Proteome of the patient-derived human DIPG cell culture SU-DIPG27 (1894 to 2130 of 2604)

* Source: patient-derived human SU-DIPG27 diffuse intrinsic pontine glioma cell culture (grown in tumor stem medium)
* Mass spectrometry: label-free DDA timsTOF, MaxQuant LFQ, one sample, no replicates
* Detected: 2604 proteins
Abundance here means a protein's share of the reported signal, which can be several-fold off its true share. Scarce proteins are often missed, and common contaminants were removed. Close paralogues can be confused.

1894. ABCB7 (Iron-sulfur clusters transporter ABCB7, mitochondrial); 50 ppm
1895. ACAA1 (3-ketoacyl-CoA thiolase, peroxisomal); 50 ppm
1896. BCAP31 (B-cell receptor-associated protein 31); 50 ppm
1897. EIF4E2 (Eukaryotic translation initiation factor 4E type 2); 50 ppm
1898. KRR1 (KRR1 small subunit processome component homolog); 50 ppm
1899. ARL8B (ADP-ribosylation factor-like protein 8B); 50 ppm
1900. TXN2 (Thioredoxin, mitochondrial); 49 ppm
1901. TBCE (Tubulin-specific chaperone E); 49 ppm
1902. PTPMT1 (Phosphatidylglycerophosphatase and protein-tyrosine phosphatase 1); 49 ppm
1903. TRMT10C (tRNA methyltransferase 10 homolog C); 49 ppm
1904. DUS3L (tRNA-dihydrouridine(47) synthase [NAD(P)(+)]-like); 49 ppm
1905. WDR75 (WD repeat-containing protein 75); 49 ppm
1906. OGT (UDP-N-acetylglucosamine--peptide N-acetylglucosaminyltransferase 110 kDa subunit); 49 ppm
1907. CSTF1 (Cleavage stimulation factor subunit 1); 49 ppm
1908. SUZ12 (Polycomb protein SUZ12); 49 ppm
1909. THOC2 (THO complex subunit 2); 49 ppm
1910. IGFALS (Insulin-like growth factor-binding protein complex acid labile subunit); 49 ppm
1911. EXOSC2 (Exosome complex component RRP4); 49 ppm
1912. CORO1A (Coronin-1A); 49 ppm
1913. HMOX2 (Heme oxygenase 2); 49 ppm
1914. LSAMP (Limbic system-associated membrane protein); 49 ppm
1915. MRPS22 (Small ribosomal subunit protein mS22); 49 ppm
1916. IDH3G (Isocitrate dehydrogenase [NAD] subunit gamma, mitochondrial); 49 ppm
1917. NSA2 (Ribosome biogenesis protein NSA2 homolog); 49 ppm
1918. TM9SF4 (Transmembrane 9 superfamily member 4); 49 ppm
1919. MYT1 (Myelin transcription factor 1); 49 ppm
1920. GLCCI1 (Glucocorticoid-induced transcript 1 protein); 48 ppm
1921. ANKFY1 (Rabankyrin-5); 48 ppm
1922. HSDL1 (Inactive hydroxysteroid dehydrogenase-like protein 1); 48 ppm
1923. DBT (Lipoamide acyltransferase component of branched-chain alpha-keto acid dehydrogenase complex, mitochondrial); 48 ppm
1924. CLUH (Clustered mitochondria protein homolog); 48 ppm
1925. NRM (Nurim); 48 ppm
1926. MRPS2 (Small ribosomal subunit protein uS2m); 48 ppm
1927. LAS1L (Ribosomal biogenesis protein LAS1L); 48 ppm
1928. NT5DC3 (5'-nucleotidase domain-containing protein 3); 48 ppm
1929. CORO7 (Coronin-7); 48 ppm
1930. ATP2B4 (Plasma membrane calcium-transporting ATPase 4); 48 ppm
1931. MRPL17 (Large ribosomal subunit protein bL17m); 48 ppm
1932. SNX5 (Sorting nexin-5); 48 ppm
1933. DDAH1 (N(G),N(G)-dimethylarginine dimethylaminohydrolase 1); 48 ppm
1934. TFIP11 (Tuftelin-interacting protein 11); 48 ppm
1935. TBC1D5 (TBC1 domain family member 5); 47 ppm
1936. SRP72 (Signal recognition particle subunit SRP72); 47 ppm
1937. HBD (Hemoglobin subunit delta); 47 ppm
1938. SNAPIN (SNARE-associated protein Snapin); 47 ppm
1939. CHAF1B (Chromatin assembly factor 1 subunit B); 47 ppm
1940. ADI1 (Acireductone dioxygenase); 47 ppm
1941. RABGAP1 (Rab GTPase-activating protein 1); 47 ppm
1942. WDR46 (WD repeat-containing protein 46); 47 ppm
1943. RACGAP1 (Rac GTPase-activating protein 1); 47 ppm
1944. COASY (Bifunctional coenzyme A synthase); 47 ppm
1945. DNAJA2 (DnaJ homolog subfamily A member 2); 47 ppm
1946. BOLA2 (BolA-like protein 2); 47 ppm
1947. POP1 (Ribonucleases P/MRP protein subunit POP1); 47 ppm
1948. APOO (MICOS complex subunit MIC26); 47 ppm
1949. HK1 (Hexokinase-1); 47 ppm
1950. BRD2 (Bromodomain-containing protein 2); 47 ppm
1951. LASP1 (LIM and SH3 domain protein 1); 47 ppm
1952. UTP14A/UTP14C (U3 small nucleolar RNA-associated protein 14 homolog A); 47 ppm
1953. PCYT1A (Choline-phosphate cytidylyltransferase A); 47 ppm
1954. DNAJC17 (DnaJ homolog subfamily C member 17); 47 ppm
1955. TWF1 (Twinfilin-1); 47 ppm
1956. PACSIN2 (Protein kinase C and casein kinase substrate in neurons protein 2); 47 ppm
1957. TMX3 (Protein disulfide-isomerase TMX3); 46 ppm
1958. ABAT (4-aminobutyrate aminotransferase, mitochondrial); 46 ppm
1959. IRF2BP1 (Interferon regulatory factor 2-binding protein 1); 46 ppm
1960. TPR (Nucleoprotein TPR); 46 ppm
1961. DDX52 (Probable ATP-dependent RNA helicase DDX52); 46 ppm
1962. NSFL1C (NSFL1 cofactor p47); 46 ppm
1963. SOX6 (Transcription factor SOX-6); 46 ppm
1964. FXR2 (RNA-binding protein FXR2); 46 ppm
1965. HMG20A (High mobility group protein 20A); 46 ppm
1966. ISOC1 (Isochorismatase domain-containing protein 1); 46 ppm
1967. ATP1B1 (Sodium/potassium-transporting ATPase subunit beta-1); 46 ppm
1968. PURA (Transcriptional activator protein Pur-alpha); 46 ppm
1969. EDF1 (Endothelial differentiation-related factor 1); 46 ppm
1970. ACP2 (Lysosomal acid phosphatase); 46 ppm
1971. DIDO1 (Death-inducer obliterator 1); 46 ppm
1972. NDC1 (Nucleoporin NDC1); 46 ppm
1973. MRPS11 (Small ribosomal subunit protein uS11m); 46 ppm
1974. CARS2 (Probable cysteine--tRNA ligase, mitochondrial); 46 ppm
1975. CRK (Adapter molecule crk); 46 ppm
1976. BTAF1 (TATA-binding protein-associated factor 172); 46 ppm
1977. CCDC124 (Coiled-coil domain-containing protein 124); 46 ppm
1978. IMP3 (U3 small nucleolar ribonucleoprotein protein IMP3); 45 ppm
1979. RFC1 (Replication factor C subunit 1); 45 ppm
1980. CHST11 (Carbohydrate sulfotransferase 11); 45 ppm
1981. SRP54 (Signal recognition particle subunit SRP54); 45 ppm
1982. POLR1C (DNA-directed RNA polymerases I and III subunit RPAC1); 45 ppm
1983. MTFR1L (Mitochondrial fission regulator 1-like); 45 ppm
1984. NAB2 (NGFI-A-binding protein 2); 45 ppm
1985. PRR36 (Proline-rich protein 36); 45 ppm
1986. ALPL (Alkaline phosphatase, tissue-nonspecific isozyme); 45 ppm
1987. ATP2B1 (Plasma membrane calcium-transporting ATPase 1); 45 ppm
1988. PPIL3 (Peptidyl-prolyl cis-trans isomerase-like 3); 45 ppm
1989. CYFIP2 (Cytoplasmic FMR1-interacting protein 2); 45 ppm
1990. ARFGAP2 (ADP-ribosylation factor GTPase-activating protein 2); 45 ppm
1991. COQ9 (Ubiquinone biosynthesis protein COQ9, mitochondrial); 45 ppm
1992. CPT2 (Carnitine O-palmitoyltransferase 2, mitochondrial); 45 ppm
1993. AGK (Acylglycerol kinase, mitochondrial); 45 ppm
1994. PRIM2 (DNA primase large subunit); 45 ppm
1995. SEC24A (Protein transport protein Sec24A); 45 ppm
1996. SMAD4 (Mothers against decapentaplegic homolog 4); 45 ppm
1997. STK4 (Serine/threonine-protein kinase 4); 45 ppm
1998. NUP155 (Nuclear pore complex protein Nup155); 44 ppm
1999. HS2ST1 (Heparan sulfate 2-O-sulfotransferase 1); 44 ppm
2000. PRPF38A (Pre-mRNA-splicing factor 38A); 44 ppm
2001. VASP (Vasodilator-stimulated phosphoprotein); 44 ppm
2002. NUCB1 (Nucleobindin-1); 44 ppm
2003. C11orf54 (Ester hydrolase C11orf54); 44 ppm
2004. ATF7IP (Activating transcription factor 7-interacting protein 1); 44 ppm
2005. EPB41 (Protein 4.1); 44 ppm
2006. RHEB (GTP-binding protein Rheb); 44 ppm
2007. TBL3 (Transducin beta-like protein 3); 44 ppm
2008. THUMPD1 (THUMP domain-containing protein 1); 44 ppm
2009. LNPEP (Leucyl-cystinyl aminopeptidase); 44 ppm
2010. VRK1 (Serine/threonine-protein kinase VRK1); 44 ppm
2011. PRRC2C (Protein PRRC2C); 44 ppm
2012. RING1 (E3 ubiquitin-protein ligase RING1); 44 ppm
2013. SCAMP1 (Secretory carrier-associated membrane protein 1); 44 ppm
2014. XPO7 (Exportin-7); 44 ppm
2015. PLD3 (5'-3' exonuclease PLD3); 44 ppm
2016. LPIN1 (Phosphatidate phosphatase LPIN1); 44 ppm
2017. PAF1 (RNA polymerase II-associated factor 1 homolog); 44 ppm
2018. FAF1 (FAS-associated factor 1); 44 ppm
2019. MON2 (Protein MON2 homolog); 44 ppm
2020. MRPL13 (Large ribosomal subunit protein uL13m); 44 ppm
2021. CDC73 (Parafibromin); 44 ppm
2022. RPL36AL/RPL36A (Ribosomal protein eL42-like); 43 ppm
2023. SCRIB (Protein scribble homolog); 43 ppm
2024. DIABLO (Diablo IAP-binding mitochondrial protein); 43 ppm
2025. PRKAA2 (5'-AMP-activated protein kinase catalytic subunit alpha-2); 43 ppm
2026. MICOS10 (MICOS complex subunit MIC10); 43 ppm
2027. AGRN (Agrin); 43 ppm
2028. SRPRB (Signal recognition particle receptor subunit beta); 43 ppm
2029. ATP6AP2 (Renin receptor); 43 ppm
2030. CNRIP1 (CB1 cannabinoid receptor-interacting protein 1); 43 ppm
2031. THOC1 (THO complex subunit 1); 43 ppm
2032. MICAL1 ([F-actin]-monooxygenase MICAL1); 43 ppm
2033. NDUFA11 (NADH dehydrogenase [ubiquinone] 1 alpha subcomplex subunit 11); 43 ppm
2034. HDHD2 (Haloacid dehalogenase-like hydrolase domain-containing protein 2); 43 ppm
2035. TERF2IP (Telomeric repeat-binding factor 2-interacting protein 1); 43 ppm
2036. GORASP2 (Golgi reassembly-stacking protein 2); 43 ppm
2037. CPE (Carboxypeptidase E); 43 ppm
2038. MED12 (Mediator of RNA polymerase II transcription subunit 12); 43 ppm
2039. QSOX2 (Sulfhydryl oxidase 2); 43 ppm
2040. RCL1 (RNA 3'-terminal phosphate cyclase-like protein); 43 ppm
2041. TWF2 (Twinfilin-2); 43 ppm
2042. EMC3 (ER membrane protein complex subunit 3); 43 ppm
2043. GSPT2 (Eukaryotic peptide chain release factor GTP-binding subunit ERF3B); 43 ppm
2044. SEC23B (Protein transport protein Sec23B); 42 ppm
2045. MRPL51 (Large ribosomal subunit protein mL51); 42 ppm
2046. SEL1L (Protein sel-1 homolog 1); 42 ppm
2047. PTGR3 (Prostaglandin reductase 3); 42 ppm
2048. CERS2 (Ceramide synthase 2); 42 ppm
2049. FAH (Fumarylacetoacetase); 42 ppm
2050. NUCB2 (Nucleobindin-2); 42 ppm
2051. NFIX (Nuclear factor 1 X-type); 42 ppm
2052. INTS5 (Integrator complex subunit 5); 42 ppm
2053. TF (Serotransferrin); 42 ppm
2054. CLIC4 (Chloride intracellular channel protein 4); 42 ppm
2055. GPSM1 (G-protein-signaling modulator 1); 42 ppm
2056. TMA16 (Translation machinery-associated protein 16); 42 ppm
2057. CAMK2G (Calcium/calmodulin-dependent protein kinase type II subunit gamma); 42 ppm
2058. FXR1 (RNA-binding protein FXR1); 42 ppm
2059. MPHOSPH6 (M-phase phosphoprotein 6); 42 ppm
2060. TJP1 (Tight junction protein 1); 42 ppm
2061. AHSA1 (Activator of 90 kDa heat shock protein ATPase homolog 1); 42 ppm
2062. KDM2A (Lysine-specific demethylase 2A); 42 ppm
2063. ECH1 (Delta(3,5)-Delta(2,4)-dienoyl-CoA isomerase, mitochondrial); 41 ppm
2064. NIF3L1 (NIF3-like protein 1); 41 ppm
2065. KIF4A (Chromosome-associated kinesin KIF4A); 41 ppm
2066. PPIP5K2 (Inositol hexakisphosphate and diphosphoinositol-pentakisphosphate kinase 2); 41 ppm
2067. IQSEC1 (IQ motif and SEC7 domain-containing protein 1); 41 ppm
2068. PC (Pyruvate carboxylase, mitochondrial); 41 ppm
2069. YTHDF1 (YTH domain-containing family protein 1); 41 ppm
2070. RNASEH2C (Ribonuclease H2 subunit C); 41 ppm
2071. SNX27 (Sorting nexin-27); 41 ppm
2072. LEMD3 (Inner nuclear membrane protein Man1); 41 ppm
2073. FBXO7 (F-box only protein 7); 41 ppm
2074. MTDH (Protein LYRIC); 41 ppm
2075. METTL1 (tRNA (guanine-N(7)-)-methyltransferase); 41 ppm
2076. SF3B5 (Splicing factor 3B subunit 5); 41 ppm
2077. ACACA (Acetyl-CoA carboxylase 1); 41 ppm
2078. GFPT1 (Glutamine--fructose-6-phosphate aminotransferase [isomerizing] 1); 41 ppm
2079. MRPS28 (Small ribosomal subunit protein bS1m); 41 ppm
2080. CRYZ (Quinone oxidoreductase); 41 ppm
2081. GABPA (GA-binding protein alpha chain); 40 ppm
2082. VPS4A (Vacuolar protein sorting-associated protein 4A); 40 ppm
2083. SMPD4 (Sphingomyelin phosphodiesterase 4); 40 ppm
2084. IRGQ (Immunity-related GTPase family Q protein); 40 ppm
2085. FAM120C (Constitutive coactivator of PPAR-gamma-like protein 2); 40 ppm
2086. NDRG1 (Protein NDRG1); 40 ppm
2087. SNX6 (Sorting nexin-6); 40 ppm
2088. RSU1 (Ras suppressor protein 1); 40 ppm
2089. SEC13 (Protein SEC13 homolog); 40 ppm
2090. GTF3C5 (General transcription factor 3C polypeptide 5); 40 ppm
2091. GGT7 (Glutathione hydrolase 7); 40 ppm
2092. PITPNA (Phosphatidylinositol transfer protein alpha isoform); 40 ppm
2093. NOP16 (Nucleolar protein 16); 40 ppm
2094. PRG4 (Proteoglycan 4); 40 ppm
2095. THOC6 (THO complex subunit 6); 40 ppm
2096. PHF5A (PHD finger-like domain-containing protein 5A); 40 ppm
2097. PDXP (Chronophin); 40 ppm
2098. MMAB (Corrinoid adenosyltransferase MMAB); 40 ppm
2099. CTNND1 (Catenin delta-1); 40 ppm
2100. MED25 (Mediator of RNA polymerase II transcription subunit 25); 40 ppm
2101. MSTO1 (Protein misato homolog 1); 40 ppm
2102. CAPN2 (Calpain-2 catalytic subunit); 40 ppm
2103. ALDH1L2 (Mitochondrial 10-formyltetrahydrofolate dehydrogenase); 40 ppm
2104. GRWD1 (Glutamate-rich WD repeat-containing protein 1); 40 ppm
2105. PHLDA1 (Pleckstrin homology-like domain family A member 1); 40 ppm
2106. HCCS (Holocytochrome c-type synthase); 40 ppm
2107. QPRT (Nicotinate-nucleotide pyrophosphorylase [carboxylating]); 40 ppm
2108. LGALSL (Galectin-related protein); 40 ppm
2109. CAPN5 (Calpain-5); 39 ppm
2110. GMPPA (Mannose-1-phosphate guanylyltransferase regulatory subunit alpha); 39 ppm
2111. MOV10 (Helicase MOV-10); 39 ppm
2112. GNA11 (Guanine nucleotide-binding protein subunit alpha-11); 39 ppm
2113. CPT1A (Carnitine O-palmitoyltransferase 1, liver isoform); 39 ppm
2114. SMG9 (Nonsense-mediated mRNA decay factor SMG9); 39 ppm
2115. SLC12A9 (Solute carrier family 12 member 9); 39 ppm
2116. HEATR1 (HEAT repeat-containing protein 1); 39 ppm
2117. CZIB (CXXC motif containing zinc binding protein); 39 ppm
2118. KIF21A (Kinesin-like protein KIF21A); 39 ppm
2119. TARS2 (Threonine--tRNA ligase, mitochondrial); 39 ppm
2120. GSTM3 (Glutathione S-transferase Mu 3); 39 ppm
2121. NCAPG (Condensin complex subunit 3); 39 ppm
2122. MRPL3 (Large ribosomal subunit protein uL3m); 39 ppm
2123. TRMT6 (tRNA (adenine(58)-N(1))-methyltransferase non-catalytic subunit TRM6); 39 ppm
2124. RPIA (Ribose-5-phosphate isomerase); 39 ppm
2125. GSS (Glutathione synthetase); 39 ppm
2126. SALL1 (Sal-like protein 1); 39 ppm
2127. PKN1 (Serine/threonine-protein kinase N1); 39 ppm
2128. FLAD1 (FAD synthase); 39 ppm
2129. POMGNT2 (Protein O-linked-mannose beta-1,4-N-acetylglucosaminyltransferase 2); 39 ppm
2130. ATRX (Transcriptional regulator ATRX); 39 ppm